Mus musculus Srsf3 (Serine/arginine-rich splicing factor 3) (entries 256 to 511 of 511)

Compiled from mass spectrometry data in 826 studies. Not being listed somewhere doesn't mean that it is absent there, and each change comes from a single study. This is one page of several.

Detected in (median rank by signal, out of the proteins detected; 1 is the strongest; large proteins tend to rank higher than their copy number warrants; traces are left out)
- heart left ventricle  #820 of 4200 (5 studies, 470 to 2800)
- cornea (Mus musculus with Homo sapiens)  #370 of 830 (1 study)
- hippocampus  #810 of 4100 (39 studies, middle half 490 to 1100)
- cardiac endothelial cells  #590 of 2100 (1 study)
- gonadal adipose tissue  #1000 of 6400 (1 study)
- right ventricle  #900 of 4900 (3 studies, 440 to 1100)
- granulosa cells  #730 of 3200 (1 study)
- retinal progenitor cells  #890 of 4700 (1 study)
- cortex  #750 of 3400 (2 studies, 660 to 840)
- intestinal crypts  #800 of 3800 (2 studies, 81 to 1500)
- bone marrow-derived dendritic cells (Mus musculus with Murine coronavirus)  #660 of 2600 (1 study)
- thalamus  #1200 of 8800 (1 study)
- brown adipose tissue  #900 of 4600 (9 studies, middle half 830 to 1400)
- spinal cord neural stem cells  #980 of 5400 (1 study)
- 8-cell embryo  #650 of 2400 (3 studies, 360 to 1500)
- flexor digitorum brevis muscle  #540 of 1700 (1 study)
- superior mesenteric artery  #660 of 2400 (1 study)
- brain  #970 of 5200 (42 studies, middle half 480 to 1700)
- ML-1 cells  #1100 of 7000 (1 study)
- nucleus accumbens  #810 of 3400 (2 studies, 780 to 840)
- pericytes  #970 of 5000 (1 study)
- soleus muscle  #920 of 4500 (6 studies, 480 to 1300)
- reprogrammed hepatocytes  #860 of 3800 (1 study)
- hippocampal graft (Homo sapiens with Mus musculus)  #1200 of 7600 (1 study)
- left ventricle  #980 of 4800 (5 studies, 620 to 1000)
- MC3T3 cells  #310 of 480 (1 study)
- prostate  #840 of 3100 (2 studies, 470 to 1200)
- oocytes  #910 of 3600 (5 studies, 750 to 1500)
- seminal vesicle  #360 of 560 (1 study)
- preosteoclasts  #1100 of 5600 (1 study)
- activated CD4+ T cells  #1100 of 4600 (2 studies, 840 to 1300)
- germinal vesicle oocytes  #970 of 3800 (2 studies, 790 to 1100)
- pulmonary artery smooth muscle cells  #750 of 2200 (1 study)
- motor cortex  #720 of 2100 (1 study)
- submandibular gland  #990 of 3900 (1 study)
- RAW264.7 cells (Mus musculus with Streptococcus suis)  #850 of 2800 (1 study)
- lung adenocarcinoma cells  #1200 of 5500 (1 study)
- lens  #890 of 3100 (2 studies, 570 to 1200)
- intestinal crypt (Paneth cell-enriched)  #510 of 1000 (1 study)
- C2C12 myoblasts  #670 of 1700 (1 study)
- ileum (Mus musculus with Schistosoma mansoni)  #530 of 1100 (1 study)
- kidney (Mus musculus with Mouse kidney parvovirus)  #750 of 2100 (1 study)
- MH22a cells  #1300 of 6300 (1 study)
- cerebrospinal fluid  #850 of 2500 (2 studies, 580 to 1100)
- Th2 cells  #1500 of 7200 (2 studies, 420 to 2500)
- extensor digitorum longus muscle  #1000 of 3400 (2 studies, 740 to 1300)
- kidney cortex  #750 of 1800 (1 study)
- skeletal muscle  #1100 of 3600 (11 studies, middle half 890 to 1300)
- lymph node fibroblastic reticular cells  #950 of 2800 (1 study)
- hippocampal slice culture  #770 of 1800 (1 study)
- tibialis anterior muscle  #800 of 1900 (2 studies, 660 to 940)
- heart  #1200 of 3900 (29 studies, middle half 910 to 1400)
- tear fluid  #620 of 1100 (1 study)
- dorsal root ganglion macrophages  #820 of 1900 (1 study)
- muscle  #1100 of 3500 (2 studies, 1000 to 1300)
- spinal cord  #1100 of 3300 (6 studies, 500 to 1200)
- Purkinje cells  #1000 of 2600 (1 study)
- 1-cell embryo  #770 of 1500 (1 study)
- forebrain  #1400 of 4700 (2 studies, 620 to 2100)
- metaphase II oocytes  #820 of 1600 (1 study)
- cardiomyocytes  #1300 of 3900 (2 studies, 970 to 1600)
- liver sinusoidal endothelial cells  #1600 of 6500 (1 study)
- prefrontal cortex  #1600 of 5600 (4 studies, 620 to 2000)
- TtT/GF cells  #940 of 2000 (1 study)
- blood plasma  #950 of 1900 (2 studies, 840 to 1100)
- corpus callosum  #1600 of 5100 (2 studies, 1100 to 2000)
- synovial fluid  #980 of 2000 (1 study)
- saliva  #1200 of 2700 (1 study)
- quadriceps muscle  #1500 of 4000 (3 studies, 1100 to 1500)
- colonic mucus  #940 of 1500 (1 study)
- gastrocnemius muscle  #1300 of 3100 (6 studies, 150 to 2400)
- E0771 cells  #1900 of 6000 (1 study)
- gastric epithelial cells  #1700 of 4400 (1 study)
- full-grown oocytes  #1500 of 3400 (1 study)
- 2-cell embryo  #1100 of 1800 (2 studies, 750 to 1500)
- peripheral nerve  #1400 of 2900 (1 study)
- colon (Mus musculus with Citrobacter rodentium)  #1900 of 4700 (1 study)
- medial prefrontal cortex  #1400 of 2400 (1 study)
- alveolar type 2 cells  #1800 of 3700 (1 study)
- ear dermis  #1400 of 2000 (1 study)
- KP-1 cells  #1900 of 3600 (1 study)
- tendon  #1800 of 3000 (2 studies, 1300 to 2300)
- cortico-hippocampal neurons  #2100 of 3800 (1 study)
- sperm  #2100 of 3800 (2 studies, 1600 to 2700)
- muscle-tendon junction  #2300 of 3400 (1 study)
- KPK cells  #2500 of 3700 (1 study)
- diaphragm  #3600 of 6100 (1 study)
- cultured hippocampal neurons  #3100 of 4400 (1 study)

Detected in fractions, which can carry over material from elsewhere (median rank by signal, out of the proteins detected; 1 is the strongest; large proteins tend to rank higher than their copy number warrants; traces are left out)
- pachytene/diplotene/diakinesis spermatocytes, chromatin  #16 of 2000 (1 study)
- pluripotent stem cells, chromatin  #34 of 5600 (1 study)
- liver, nucleus  #45 of 2800 (1 study)
- brain, nucleus  #52 of 3100 (1 study)
- liver, nuclear extract  #83 of 6500 (1 study)
- embryonic stem cells, chromatin  #62 of 3400 (6 studies, 27 to 140)
- leptotene/zygotene spermatocytes, chromatin  #44 of 1700 (1 study)
- kidney, nuclear extract  #93 of 7200 (1 study)
- liver, pericentric heterochromatin  #59 of 2100 (1 study)
- Neuro-2a cells, insoluble fraction  #42 of 800 (1 study)
- iKras PDAC cells, RNA-bound proteins (OOPS interface)  #70 of 2200 (1 study)
- forebrain excitatory neurons, nucleus  #74 of 2100 (1 study)
- bone marrow neutrophils, neutrophil extracellular traps  #110 of 4600 (1 study)
- lung, nuclear extract  #160 of 7400 (1 study)
- retina, membranes  #130 of 4200 (1 study)
- hepatic stellate cells, membranes  #120 of 3900 (1 study)
- embryonic stem cells, nuclear extract  #120 of 3200 (2 studies, 93 to 140)
- cortical neuron soma, soma  #160 of 5800 (1 study)
- brain microvessels, microvascular fragments  #210 of 9100 (1 study)
- MIN6 cells, extracellular vesicles  #73 of 1100 (1 study)
- embryonic stem cells, nucleus  #170 of 5400 (2 studies, 140 to 200)
- bone marrow, membranes  #220 of 8500 (1 study)
- bone marrow neutrophils, neutrophil extracellular traps (Mus musculus with SFTS virus)  #160 of 4200 (1 study)
- bone marrow-derived dendritic cells, phagosomes  #110 of 2300 (1 study)
- bone marrow, cytoplasm  #220 of 7300 (1 study)
- stem cells, chromatin  #170 of 4300 (1 study)
- early differentiated embryonic stem cells, chromatin  #180 of 4200 (1 study)
- retina outer nuclear layer, outer nuclear layer  #160 of 3200 (1 study)
- dental epithelium, nucleus  #140 of 2000 (1 study)
- embryonic stem cells, mitotic chromosomes  #170 of 3100 (1 study)
- epiblast stem cells, chromatin  #200 of 4000 (1 study)
- C2C12 cells, nucleus  #270 of 5800 (1 study)
- frontal cortex, synaptosomes  #200 of 3000 (1 study)
- mesothelial cells, membranes  #310 of 6000 (1 study)
- cancer-associated fibroblasts, culture medium  #250 of 3400 (1 study)
- hepatic stellate cells, cytosol  #240 of 3100 (1 study)
- brain, pericentric heterochromatin  #270 of 2800 (1 study)
- small intestinal epithelial cells, membranes  #410 of 6400 (1 study)
- Engelbreth-Holm-Swarm sarcoma, extracellular matrix  #210 of 1600 (1 study)
- B16-F10 cells, protein aggregates  #200 of 1400 (1 study)
- induced regulatory T cells, cell surface  #270 of 2400 (1 study)
- embryonic fibroblasts, culture medium  #290 of 2300 (2 studies, 240 to 350)
- iKras PDAC cells, OOPS organic phase  #320 of 2600 (1 study)
- brain, peptide fraction (molecular weight cut-off filtrate)  #160 of 630 (1 study)
- GT1-7 cells, mitochondria  #380 of 3400 (1 study)
- RAW264.7 cells, exosomes  #180 of 790 (1 study)
- T-cell blasts, exosomes  #370 of 3100 (1 study)
- C2C12 cells, cytoplasm  #570 of 6900 (1 study)
- RAW264.7 cells, extracellular vesicles  #230 of 930 (1 study)
- dental epithelium, cytoplasm  #220 of 790 (1 study)
- brown adipocytes, mitochondria  #450 of 3200 (1 study)
- prostate dorsolateral lobe, extracellular matrix  #280 of 1200 (1 study)
- tail tendon, high salt/SDS extract  #280 of 1100 (1 study)
- embryonic stem cells, cytosol  #500 of 3300 (1 study)
- J774 macrophages, light membranes  #490 of 3100 (1 study)
- GT1-7 cells, light organelle pellet  #520 of 3500 (1 study)
- embryonic fibroblasts, chromatin gradient fraction 2  #400 of 1900 (1 study)
- small intestinal epithelial cells, cytosol  #640 of 4900 (1 study)
- embryonic fibroblasts, chromatin gradient fraction 3  #300 of 990 (1 study)
- Neuro-2a cells, soluble fraction  #350 of 1300 (1 study)
- cerebral cortex, cytosol  #910 of 8200 (1 study)
- neocortex, 80S ribosomes  #490 of 2200 (1 study)
- testis, 80S ribosomes  #380 of 1300 (1 study)
- spinal cord, insoluble fraction  #660 of 3800 (1 study)
- cortical neurons, membranes  #480 of 1900 (1 study)
- RAW264.7 cells, phagosomes  #580 of 2800 (1 study)
- heart left ventricle, soluble fraction  #700 of 3800 (1 study)
- cortical cultures, culture medium  #570 of 2500 (1 study)
- cortical cultures, culture medium (Mus musculus with Human alphaherpesvirus 1)  #580 of 2600 (1 study)
- embryonic fibroblasts, chromatin gradient fraction 4  #500 of 1900 (1 study)
- mesothelial cells, cytosol  #790 of 4200 (1 study)
- skeletal muscle, soluble fraction  #740 of 3100 (1 study)
- inferior colliculus, synaptosome-enriched P2 fraction  #930 of 4700 (1 study)
- 8661 pancreatic cancer cells, culture medium  #700 of 2600 (1 study)
- hippocampus, cytosol  #1300 of 7800 (1 study)
- MH-S cells, extracellular vesicles  #960 of 4300 (1 study)
- liver, membranes  #920 of 3500 (1 study)
- embryonic fibroblasts, membranes  #960 of 3700 (1 study)
- brown adipose tissue, mitochondria  #1100 of 4300 (1 study)
- gonadal white adipocytes, culture medium  #1400 of 6900 (1 study)
- T-cell blasts, T-cell immunological synaptosomes  #960 of 3300 (1 study)
- hippocampus, synaptosomes  #2000 of 8100 (1 study)
- liver, cytoplasm  #1900 of 6600 (1 study)
- cerebral cortex, synaptosomes  #2100 of 8100 (1 study)

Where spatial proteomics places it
- nucleus, non-chromatin  E14TG2a cells
- nucleus  liver

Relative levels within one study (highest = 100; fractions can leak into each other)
- blastocyst 100, morula 51, 4-cell embryo 21, 8-cell embryo 20, down to metaphase II oocytes 13
- spleen 100, cerebellum 74, kidney 68, telencephalon 47, down to skeletal muscle 39
- blastocyst 100, morula 60, 8-cell embryo 42, late 2-cell embryo 32, down to MII oocytes 26
- liver nucleus 100, brain nucleus 66, liver pericentric heterochromatin 65, brain pericentric heterochromatin 10
- microglia 100, cultured microglia 18, BV-2 cells 12
- bone marrow 100, liver 97, spleen 96, large intestine 81, down to lung 29
- dorsal root ganglion 100, paw skin 50, dorsal spinal cord 34, sciatic nerve 28
- fractions of neural stem cells: nucleus 100, cytosol 78, whole 47
- rod photoreceptors 100, cone photoreceptors 73, retina 15
- fractions of 4T1 cells: small extracellular vesicles 100, 2800 g pellet 49, large extracellular vesicles 39, blebbisomes 21, down to motile vesicles 3

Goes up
- trametinib plus nintedanib (3 days) vs untreated [secreted proteins in concentrated culture supernatant of mouse 9091 pancreatic cancer cells]: 2.1× (n=3)
- trametinib plus nintedanib (7 days) vs untreated [secreted proteins in concentrated culture supernatant of mouse 9091 pancreatic cancer cells]: 3× (n=3)
- angiotensin II infusion vs saline [aorta segments of adult male Apoe-/- mice]: 1.6× (n=48)
- blastocyst vs full-grown oocyte [blastocysts from C57BL/6J female x PWK/PhJ male mice, cultured in vitro from 8-cell embryos vs full-grown oocytes of C57BL/6J female mice]: 7.1× (n=2)
- neonatal vs normal-hearing adult [cochleae of male BALB/c mice vs cochleae of adult male BALB/c mice]: 17× (n=3)
- DSS colitis day 80 vs healthy [decellularized extracellular matrix of colon from mice]: 2.2× (n=5)
- day 3 vs day 0 of reprogramming, wild-type [mouse embryonic fibroblasts and early iPSC colonies during reprogramming with Yamanaka factors]: 1.7× (n=3)
- 4 weeks high-fat diet then 4 weeks chow vs 8 weeks regular chow [epididymal visceral white adipose tissue of mice]: 1.6× (n=5)
- wild-type Citrobacter rodentium infection vs uninfected [intestinal epithelial cells isolated from the colon of mice]: 1.6× (n=2)
- unilateral ureteral obstruction vs sham operation [kidney of adult mice]: 3.1× (n=5)
- DEN-induced tumor vs saline-treated liver [mitochondria isolated from liver of adult C3H/HeJ mice]: 2× (n=8)
- DEN-induced tumor vs nontumor tissue of DEN-treated mice [mitochondria isolated from liver of adult C3H/HeJ mice]: 1.7× (n=9)
- Apc/Smad4 intestinal cancer cachexia vs wild-type littermates, males [liver of C57BL/6N-background mice]: 1.3× (n=2)
- MYC-driven hepatocellular carcinoma (MYC on) vs normal liver (MYC off) [liver of LAP-tTA/tetO-MYC mice]: 5.7× (n=9)
- osmotic stress (sucrose 450 mosm/L, 24 h) vs control medium, both mock transfected [mouse embryonic fibroblast (MEF) cells]: 1.7× (n=5)
- morula vs 8-cell embryo [mouse oocytes and pre-implantation embryos, zona pellucida removed]: 2.5× (n=2)
- DMXAA (4 h) vs DMSO [serum-free conditioned medium of mouse RAW264.7 macrophage cells]: 1.7× (n=3)
- IFN-γ activation vs resting [phagosomes isolated from RAW264.7 mouse macrophages]: 1.9× (n=3)
- Pkp2 conditional knockout vs control [right ventricle of mice]: 1.4× (n=5)

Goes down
- activated vs naive [primary B cells from mouse lymph nodes]: 2.4× (n=3)
- anti-CD40 + IL-4 (40 h) vs naive [B cells purified from lymph nodes of adult C57BL/6 mice]: 1.7× (n=3)
- anti-IgM + IL-4 (40 h) vs naive [B cells purified from lymph nodes of adult C57BL/6 mice]: 1.6× (n=3)
- 4 weeks vs 1 week of age [brain of C57BL/6J mice]: 1.5× (n=9)
- wild-type C. rodentium-attached cells (6 dpi) vs uninfected [EpCAM+ colonic epithelial cells sorted from distal colon of C57BL/6 mice]: 1.3× (n=3)
- CRM12 C. rodentium-attached cells (6 dpi) vs uninfected [EpCAM+ colonic epithelial cells sorted from distal colon of C57BL/6 mice]: 1.3× (n=3)
- C. rodentium-attached vs non-attached cells, CRM12 infection at 6 dpi [EpCAM+ colonic epithelial cells sorted from distal colon of C57BL/6 mice]: 1.4× (n=3)
- differentiated enterocyte-like state (Wnt inhibition with IWP-2) vs crypt-like state (Wnt stimulation with CHIR99021) [mini-gut organoids grown from mouse Lgr5+ intestinal stem cells in Matrigel]: 1.7× (n=3)
- differentiated (Wnt inhibition, IWP-2) vs crypt-like (Wnt stimulation, CHIR99021) [mini-gut organoids grown in Matrigel from mouse Lgr5+ intestinal stem cells]: 1.7× (n=3)
- Coxiella burnetii infection vs uninfected [extracellular vesicles from J774 mouse macrophage cultures]: 1.7×
- 4 weeks vs 1 week of age [kidney of C57BL/6J mice]: 1.9× (n=10)
- ethanol vs untreated, in wild-type cells [mouse kidney medullary (KM) cells]: 1.5× (n=3)
- postnatal day 1 vs embryonic day 15.5, wild type [whole lenses of postnatal day 1 C57BL/6J mice vs whole lenses of embryonic day 15.5 C57BL/6J mice]: 1.5× (n=3)
- day 21 vs day 7 of osteogenic differentiation [matrix vesicles isolated from extracellular matrix of MC3T3-E1 mouse osteoblast cultures]: 3.3× (n=3)
- P0 vs E17 [neocortex lysate of CD-1 mice]: 1.9× (n=3)
- postnatal day 5 vs day 2 [oocytes isolated from mouse ovaries]: 1.6× (n=6)
- postnatal day 15 vs day 10 [oocytes isolated from mouse ovaries]: 2.1× (n=6)
- beta-cell Vps41 knockout vs floxed control [pancreatic islets of female mice]: 1.6× (n=3)
- beta-cell Atg7 knockout vs littermate control [islets of Langerhans from young adult mice]: 1.3× (n=3)
- zygotene vs leptotene spermatocytes [sorted male germ cells from mouse testis]: 1.8× (n=3)
- cold (5 °C) vs thermoneutral (30 °C), 3 weeks [subcutaneous white adipose tissue of male C57BL/6J mice]: 1.6× (n=5)

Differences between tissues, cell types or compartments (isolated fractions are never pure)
- MoVes vs small EVs [extracellular vesicles from mouse 4T1 breast cancer cells]: 36× lower (n=3)
- MoVes vs large EVs [extracellular vesicles from mouse 4T1 breast cancer cells]: 18× lower (n=3)
- pericentric heterochromatin vs whole nuclei, brain [Mus musculus brain]: 5.5× lower (n=3)
- brain capillary fraction vs whole brain lysate [Mus musculus]: 1.7× higher (n=4)
- isolated brain endothelial cells vs full brain tissue [Mus musculus]: 4.4× higher (n=4)
- dentate gyrus granule cells vs CA pyramidal cells [Mus musculus]: 1.9× higher (n=2)
- dorsal spinal cord vs dorsal root ganglia [Mus musculus]: 2.9× lower (n=6)
- abscess vs cortex, 4 days post infection [Mus musculus]: 2.4× higher (n=3)
- liver vs kidney [Mus musculus]: 1.4× lower (n=4)
- liver vs brain [Mus musculus]: 1.4× lower (n=2)
- lung vs liver [Mus musculus membranes]: 4.6× higher (n=3)
- lung vs liver, ZT7 [Mus musculus nuclear extract]: 1.9× lower (n=3)
- nucleus vs whole cell input [mouse neural stem cells]: 2.1× higher (n=4)
- outer nuclear layer vs photoreceptor segments, in control mice [Mus musculus]: 8.8× higher (n=6)
- TIS vs parental cell lysate [Mus musculus T-cell blasts]: 4.9× lower (n=3)
- exosomes vs parental cell lysate [Mus musculus T-cell blasts]: 4.5× higher (n=3)
- exosomes vs parental cell lysate [Mus musculus T-cell blasts]: 2.6× lower (n=3)
- telencephalon vs cerebellum [Mus musculus]: 1.6× lower (n=4)
- thymus vs spleen [Mus musculus]: 2.5× lower (n=3)

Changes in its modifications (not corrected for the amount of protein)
- S108 phosphorylation (P84104): 450 mOsm/l medium vs 350 mOsm/l control, both at 37 °C [quiescent primary lung fibroblasts from mice, grown to confluence in culture]: 1.5× higher (n=2)
- S108 phosphorylation (P84104): 32 °C vs 37 °C, both in 350 mOsm/l medium [quiescent primary lung fibroblasts from mice, grown to confluence in culture]: 1.9× lower (n=2)
- S126 phosphorylation (P84104): dexamethasone vs untreated, both insulin-stimulated [mouse 3T3-L1 adipocytes differentiated in culture]: 1.8× higher (n=4)
- S126 phosphorylation (P84104): antimycin A vs untreated, both insulin-stimulated [mouse 3T3-L1 adipocytes differentiated in culture]: 1.8× higher (n=4)
- S128 and/or S130 phosphorylation (P84104): dexamethasone vs untreated, both insulin-stimulated [mouse 3T3-L1 adipocytes differentiated in culture]: 1.8× higher (n=4)
- S128 and/or S130 phosphorylation (P84104): antimycin A vs untreated, both insulin-stimulated [mouse 3T3-L1 adipocytes differentiated in culture]: 1.9× higher (n=4)
- S154 phosphorylation (P84104): dexamethasone vs untreated, both insulin-stimulated [mouse 3T3-L1 adipocytes differentiated in culture]: 1.9× higher (n=4)
- S154 phosphorylation (P84104): antimycin A vs untreated, both insulin-stimulated [mouse 3T3-L1 adipocytes differentiated in culture]: 1.9× higher (n=4)
- S158 phosphorylation (P84104): pilocarpine-induced status epilepticus vs mock treatment, both 4 h after, diazepam given to both [hippocampus of adult male C57BL/6N mice]: 1.6× higher (n=4)
- S160 phosphorylation (P84104): pilocarpine-induced status epilepticus vs mock treatment, both 4 h after, diazepam given to both [hippocampus of adult male C57BL/6N mice]: 1.6× higher (n=4)
- S5 phosphorylation (P84104): JAK2 V617F vs wild-type JAK2, both untreated [mouse Ba/F3 pro-B cells expressing JAK2]: 2× lower (n=4)
- S5 phosphorylation (P84104): EPO vs untreated, wild-type JAK2 [mouse Ba/F3 pro-B cells expressing JAK2]: 2.6× higher (n=4)
- S5 phosphorylation (P84104): ruxolitinib and EPO vs EPO alone, wild-type JAK2 [mouse Ba/F3 pro-B cells expressing JAK2]: 3.1× lower (n=4)